Title: 5567015 (Alpha-mannosidase), Aedes aegypti

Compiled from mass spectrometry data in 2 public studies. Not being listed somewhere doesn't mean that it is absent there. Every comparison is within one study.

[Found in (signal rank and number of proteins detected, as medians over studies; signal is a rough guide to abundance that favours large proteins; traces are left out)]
• larva | no. 110 of 860 (1 study)
• embryo (Aedes aegypti with Wolbachia pipientis) | no. 280 of 1000 (1 study)
• testis (Aedes aegypti with Wolbachia pipientis) | no. 610 of 2400 (1 study)